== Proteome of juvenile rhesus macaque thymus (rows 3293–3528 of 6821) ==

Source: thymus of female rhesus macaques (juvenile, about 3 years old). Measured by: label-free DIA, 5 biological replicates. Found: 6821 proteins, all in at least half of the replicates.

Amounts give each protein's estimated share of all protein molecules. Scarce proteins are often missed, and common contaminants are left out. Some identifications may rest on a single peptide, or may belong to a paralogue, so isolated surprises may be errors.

3293. ZC3H4 Zinc finger CCCH domain-containing protein 4	10 ppm
3294. EGK_07132 39S ribosomal protein L41, mitochondrial	10 ppm
3295. ATP6V0A1 V-type proton ATPase subunit a	10 ppm
3296. CDK12 Cyclin-dependent kinase 12	10 ppm
3297. EGK_11301 N-alpha-acetyltransferase 50	10 ppm
3298. NOL9 Polynucleotide 5'-hydroxyl-kinase NOL9	10 ppm
3299. PITPNM2 Phosphatidylinositol transfer protein membrane associated 2	10 ppm
3300. REEP6 Receptor expression-enhancing protein	10 ppm
3301. TBP TATA-box binding protein	10 ppm, found in 4 of 5
3302. CRBN Protein cereblon	10 ppm
3303. NELFE Negative elongation factor E	10 ppm
3304. EGK_21395 Ig-like domain-containing protein	10 ppm
3305. A0A1D5QFM9	10 ppm
3306. NFU1 NFU1 iron-sulfur cluster scaffold homolog, mitochondrial	10 ppm
3307. EGK_14785 Death domain-associated protein 6	10 ppm
3308. EGK_16133 ATP-binding cassette sub-family E member 1	10 ppm, found in 3 of 5
3309. MAP2K4 Dual specificity mitogen-activated protein kinase kinase 4	10 ppm
3310. TMEM230 Transmembrane protein 230	10 ppm, found in 4 of 5
3311. PYGL Alpha-1,4 glucan phosphorylase	10 ppm
3312. UBE2R2 E2 ubiquitin-conjugating enzyme	10 ppm
3313. A0A1D5RBV9	10 ppm
3314. MLYCD Malonyl-CoA decarboxylase, mitochondrial	10 ppm
3315. ITPRIP Inositol 1,4,5-trisphosphate receptor-interacting protein	10 ppm
3316. TBCK TBC1 domain containing kinase	10 ppm
3317. VAMP7 Vesicle-associated membrane protein 7	10 ppm
3318. F6SEH5	10 ppm
3319. STRN4 Striatin-4	10 ppm
3320. MRPS22 Mitochondrial ribosomal protein S22	10 ppm
3321. PSMG3 Proteasome assembly chaperone 3	10 ppm
3322. OGFR Opioid growth factor receptor	10 ppm
3323. NEK7 NEK6-subfamily protein kinase	10 ppm
3324. LRRFIP2 Leucine-rich repeat flightless-interacting protein 2	10 ppm
3325. LACTB2 Endoribonuclease LACTB2	10 ppm
3326. HDDC2 HD domain containing 2	10 ppm
3327. LCLAT1 Lysocardiolipin acyltransferase 1	10 ppm
3328. F7C5L8	10 ppm
3329. SLC41A1 Ras-related protein Rab	10 ppm
3330. PCM1 Pericentriolar material 1	10 ppm
3331. HACE1 E3 ubiquitin-protein ligase HACE1	10 ppm
3332. A0A1D5QWW6	10 ppm
3333. A0A1D5QLK0	10 ppm
3334. F7HMJ1	10 ppm, found in 4 of 5
3335. WDR70 WD repeat-containing protein 70	10 ppm
3336. A0A1D5Q0H3	10 ppm
3337. ALDH18A1 Delta-1-pyrroline-5-carboxylate synthase	10 ppm
3338. ACP6 Lysophosphatidic acid phosphatase type 6	10 ppm
3339. TRAPPC5 Trafficking protein particle complex subunit 5	10 ppm
3340. XPOT Exportin-T	10 ppm
3341. CD82 Tetraspanin	10 ppm
3342. F7ADC4	10 ppm
3343. BMF Bcl2 modifying factor	10 ppm
3344. TIMM22 Mitochondrial import inner membrane translocase subunit TIM22	10 ppm
3345. F7F364	10 ppm
3346. A0A1D5QGA7	10 ppm
3347. SEPTIN10 Septin 10	10 ppm
3348. SMARCD1 SWI/SNF related, matrix associated, actin dependent regulator of chromatin, subfamily d, member 1	10 ppm
3349. VTN Vitronectin	10 ppm
3350. DYRK1A Dual specificity tyrosine-phosphorylation-regulated kinase 1A	10 ppm
3351. USP11 ubiquitinyl hydrolase 1	10 ppm
3352. SELENOF Selenoprotein F	10 ppm
3353. SNRPB2 Small nuclear ribonucleoprotein polypeptide B2	10 ppm
3354. CCDC25 Coiled-coil domain-containing protein 25	10 ppm
3355. BCAS2 Pre-mRNA-splicing factor SPF27	10 ppm
3356. EGK_19349 Plectin	10 ppm
3357. CPSF4 Cleavage and polyadenylation specificity factor subunit 4	10 ppm
3358. NGLY1 Peptide-N(4)-(N-acetyl-beta-glucosaminyl)asparagine amidase	10 ppm
3359. HECTD1 E3 ubiquitin-protein ligase	10 ppm
3360. H9FPV3	10 ppm
3361. DNAJC19 Mitochondrial import inner membrane translocase subunit TIM14	10 ppm
3362. DMAP1 DNA methyltransferase 1-associated protein 1	9.9 ppm
3363. LBHD2 LBH domain containing 2	9.9 ppm
3364. F6QJ72	9.9 ppm
3365. MYO3B non-specific serine/threonine protein kinase	9.9 ppm
3366. A0A1D5RE12	9.9 ppm
3367. POGLUT1 Protein O-glucosyltransferase 1	9.9 ppm
3368. ZNRD2 Sjoegren syndrome/scleroderma autoantigen 1	9.9 ppm, found in 4 of 5
3369. NDUFA3 NADH dehydrogenase [ubiquinone] 1 alpha subcomplex subunit 3	9.9 ppm
3370. EGK_10274 Epidermal growth factor receptor substrate 15-like 1	9.9 ppm
3371. BTN3A2 Butyrophilin protein	9.9 ppm
3372. JUP Junction plakoglobin	9.9 ppm
3373. A0A1D5QYT5	9.9 ppm
3374. F7GYD1	9.9 ppm
3375. SMPD4 Sphingomyelin phosphodiesterase 4	9.9 ppm
3376. A0A1D5QEL7	9.9 ppm
3377. HIKESHI Protein Hikeshi	9.9 ppm
3378. DFFA DNA fragmentation factor subunit alpha	9.9 ppm
3379. CFAP44 Cilia- and flagella-associated protein 44	9.9 ppm
3380. DENND1C DENN domain-containing protein 1C	9.9 ppm
3381. EGK_06982 NLR family member X1	9.9 ppm
3382. FAM114A2 Protein FAM114A2	9.9 ppm
3383. POGZ Pogo transposable element with ZNF domain	9.9 ppm
3384. TBC1D10A TBC1 domain family member 10A	9.9 ppm
3385. F7B2W8	9.9 ppm
3386. AHCYL2 Adenosylhomocysteinase like 2	9.9 ppm
3387. MRPL54 Large ribosomal subunit protein mL54	9.9 ppm, found in 4 of 5
3388. MAP7D1 MAP7 domain-containing protein 1	9.9 ppm
3389. CIC Protein capicua homolog	9.9 ppm
3390. CAMK1D calcium/calmodulin-dependent protein kinase	9.9 ppm
3391. TTC7A Tetratricopeptide repeat domain 7A	9.8 ppm
3392. SRPRA Signal recognition particle receptor subunit alpha	9.8 ppm
3393. DYNLT1 Dynein light chain Tctex-type 1	9.8 ppm
3394. TAF9B Transcription initiation factor TFIID subunit 9B	9.8 ppm
3395. CRYAA Alpha-crystallin A chain	9.8 ppm
3396. CYP27A1 Cytochrome P450 family 27 subfamily A member 1	9.8 ppm
3397. WAC WW domain-containing adapter protein with coiled-coil	9.8 ppm
3398. PIGR Polymeric immunoglobulin receptor	9.8 ppm
3399. EGK_00246 UBA domain-containing protein	9.8 ppm
3400. HN1 HN1	9.8 ppm
3401. SIAE Sialate O-acetylesterase	9.8 ppm
3402. EGK_12465 Periplakin	9.8 ppm
3403. A0A1D5QZC0	9.8 ppm
3404. UBR7 Putative E3 ubiquitin-protein ligase UBR7	9.8 ppm
3405. ALG5 Dolichyl-phosphate beta-glucosyltransferase	9.8 ppm
3406. F6Z4W6	9.8 ppm
3407. GOLPH3 Golgi phosphoprotein 3	9.8 ppm
3408. STARD10 StAR related lipid transfer domain containing 10	9.8 ppm
3409. PFN3 Profilin	9.8 ppm, found in 3 of 5
3410. LARP1 La ribonucleoprotein 1, translational regulator	9.8 ppm
3411. HLA-DMB HLA class II histocompatibility antigen, DM beta chain	9.8 ppm
3412. PPP2R2D Serine/threonine-protein phosphatase 2A 55 kDa regulatory subunit B	9.8 ppm
3413. A0A1D5Q5H6	9.8 ppm
3414. F7GI31	9.8 ppm, found in 4 of 5
3415. RALA small monomeric GTPase	9.8 ppm
3416. A0A1D5R7T5	9.8 ppm
3417. A0A1D5Q566	9.7 ppm
3418. CMTR1 Cap-specific mRNA (nucleoside-2'-O-)-methyltransferase 1	9.7 ppm
3419. CA8 Carbonic anhydrase	9.7 ppm
3420. H9EV60	9.7 ppm
3421. RMND1 Required for meiotic nuclear division 1 homolog	9.7 ppm
3422. ABHD11 sn-1-specific diacylglycerol lipase ABHD11	9.7 ppm
3423. SEC63 Translocation protein SEC63 homolog	9.7 ppm
3424. INPP4A Inositol polyphosphate-4-phosphatase type I A	9.7 ppm
3425. HSPBP1 Hsp70-binding protein 1	9.7 ppm
3426. BABAM1 BRISC and BRCA1-A complex member 1	9.7 ppm
3427. TCP11L2 T-complex 11 like 2	9.7 ppm
3428. PAK1IP1 PAK1 interacting protein 1	9.7 ppm
3429. EIF2B2 Translation initiation factor eIF2B subunit beta	9.7 ppm
3430. SLC4A1AP Solute carrier family 4 member 1 adaptor protein	9.7 ppm
3431. HMGN5 High mobility group nucleosome binding domain 5	9.7 ppm
3432. CRNKL1 Crooked neck-like protein 1	9.7 ppm
3433. PBXIP1 Pre-B-cell leukemia transcription factor-interacting protein 1	9.7 ppm
3434. ARHGAP29 Rho GTPase-activating protein 29	9.7 ppm
3435. TBC1D2B TBC1 domain family member 2B	9.7 ppm
3436. COL6A6 Collagen type VI alpha 6 chain	9.7 ppm
3437. FXR2 FMR1 autosomal homolog 2	9.7 ppm
3438. GANC Glucosidase alpha, neutral C	9.7 ppm
3439. CNOT2 CCR4-NOT transcription complex subunit 2	9.7 ppm
3440. MRPL38 Large ribosomal subunit protein mL38	9.6 ppm
3441. MRPL49 Large ribosomal subunit protein mL49	9.6 ppm
3442. B4GALT5 glucosylceramide beta-1,4-galactosyltransferase	9.6 ppm
3443. B4GALT1 Beta-1,4-galactosyltransferase	9.6 ppm
3444. CNOT6L poly(A)-specific ribonuclease	9.6 ppm
3445. GMPPA Mannose-1-phosphate guanylyltransferase regulatory subunit alpha	9.6 ppm
3446. A0A1D5QRD4	9.6 ppm
3447. TXN2 Thioredoxin, mitochondrial	9.6 ppm
3448. EGK_15813 RUN domain-containing protein	9.6 ppm
3449. STX16 Aminopeptidase like 1	9.6 ppm
3450. CDH13 Cadherin-13	9.6 ppm
3451. NADK2 NAD kinase 2, mitochondrial	9.6 ppm
3452. EGK_06335 Very-long-chain 3-oxoacyl-CoA reductase	9.6 ppm
3453. STAT6 Signal transducer and activator of transcription	9.6 ppm
3454. PRPSAP1 Phosphoribosyl pyrophosphate synthase-associated protein 1	9.6 ppm
3455. LOC716188 Nipsnap homolog 3B	9.6 ppm
3456. ZNF148 Zinc finger protein 148	9.6 ppm
3457. MIER1 Mesoderm induction early response protein 1	9.6 ppm
3458. A0A1D5QFZ0	9.6 ppm
3459. F7GSM0	9.5 ppm
3460. TOMM22 Mitochondrial import receptor subunit TOM22 homolog	9.5 ppm
3461. CES2 Carboxylic ester hydrolase	9.5 ppm
3462. A0A1D5R8P4	9.5 ppm
3463. EGK_04642 Serine/threonine-protein kinase 17B	9.5 ppm
3464. B3GLCT Beta-1,3-glucosyltransferase	9.5 ppm
3465. A0A1D5Q5K0	9.5 ppm, found in 4 of 5
3466. F6TLR3	9.5 ppm
3467. F6Z7B1	9.5 ppm
3468. EGK_19361 Protein HGH1 homolog	9.5 ppm
3469. TAOK1 non-specific serine/threonine protein kinase	9.5 ppm
3470. A0A1D5RHJ9	9.5 ppm
3471. NAA15 N-alpha-acetyltransferase 15, NatA auxiliary subunit	9.5 ppm
3472. YKT6 Synaptobrevin homolog YKT6	9.5 ppm
3473. RBM12B RNA-binding protein 12B	9.5 ppm
3474. F6RD69	9.5 ppm
3475. A0A1D5QVJ3	9.5 ppm
3476. F6SXF3	9.5 ppm
3477. CDC40 Pre-mRNA-processing factor 17	9.4 ppm
3478. KIF13B Kinesin family member 13B	9.4 ppm
3479. ATAD2 ATPase family AAA domain-containing protein 2	9.4 ppm
3480. EGK_03515 Tyrosine--tRNA ligase	9.4 ppm
3481. FMR1 Fragile X messenger ribonucleoprotein 1	9.4 ppm
3482. EGK_09508 Tubulin beta chain	9.4 ppm
3483. BORCS5 BLOC-1-related complex subunit 5	9.4 ppm
3484. KIF1B plus-end-directed kinesin ATPase	9.4 ppm
3485. EGK_11038 Leukocyte receptor cluster member 4	9.4 ppm
3486. RNF213 E3 ubiquitin-protein ligase RNF213	9.4 ppm
3487. TBC1D15 TBC1 domain family member 15	9.4 ppm
3488. LOC114674453 AAA+ ATPase domain-containing protein	9.4 ppm
3489. H9H2U2	9.4 ppm
3490. HSPA14 Heat shock 70 kDa protein 14	9.4 ppm
3491. A0A1D5RHL0	9.4 ppm
3492. EGK_20176 FHA domain-containing protein	9.4 ppm
3493. SH3GLB2 Endophilin-B2	9.4 ppm
3494. EGK_01830 Complement factor H	9.4 ppm
3495. EGK_05914 V-type proton ATPase subunit a	9.4 ppm
3496. GNG7 Guanine nucleotide-binding protein subunit gamma	9.4 ppm
3497. C14H11orf54 Mediator complex subunit 17	9.4 ppm
3498. ABHD6 Monoacylglycerol lipase ABHD6	9.3 ppm
3499. RSRC1 Arginine and serine rich coiled-coil 1	9.3 ppm
3500. PDIA5 Protein disulfide-isomerase A5	9.3 ppm
3501. GOSR1 Golgi SNAP receptor complex member 1	9.3 ppm
3502. BTK Mitochondrial import inner membrane translocase subunit	9.3 ppm
3503. PHC3 Polyhomeotic homolog 3	9.3 ppm
3504. THOC5 THO complex subunit 5	9.3 ppm
3505. NUP58 Nucleoporin 58	9.3 ppm
3506. A0A1D5QKT2	9.3 ppm
3507. SURF2 Surfeit 2	9.3 ppm
3508. A0A0H4LVG0 Immunglobulin light chain variable region	9.3 ppm
3509. TTLL12 Tubulin--tyrosine ligase-like protein 12	9.3 ppm
3510. EGK_08755 Cytochrome c oxidase assembly factor 3	9.3 ppm
3511. EGK_17525 Paracingulin	9.3 ppm
3512. F7GGT6	9.3 ppm
3513. PRKAG1 5'-AMP-activated protein kinase subunit gamma-1	9.3 ppm
3514. DBR1 Lariat debranching enzyme	9.3 ppm
3515. ZNF384 Zinc finger protein 384	9.2 ppm
3516. NOSIP Nitric oxide synthase-interacting protein	9.2 ppm
3517. PICALM Phosphatidylinositol-binding clathrin assembly protein	9.2 ppm
3518. F6YTN9	9.2 ppm
3519. CYLD Ubiquitin carboxyl-terminal hydrolase CYLD	9.2 ppm
3520. C9orf142 PAXX non-homologous end joining factor	9.2 ppm
3521. H6PD Hexose-6-phosphate dehydrogenase/glucose 1-dehydrogenase	9.2 ppm
3522. SLC35F6 Solute carrier family 35 member F6	9.2 ppm
3523. A0A1D5Q131	9.2 ppm
3524. AIFM2 Ferroptosis suppressor protein 1	9.2 ppm
3525. SCAMP5 Secretory carrier-associated membrane protein	9.2 ppm
3526. COQ4 Ubiquinone biosynthesis protein COQ4 homolog, mitochondrial	9.2 ppm
3527. SCAF8 SR-related CTD associated factor 8	9.2 ppm
3528. PES1 Pescadillo homolog	9.2 ppm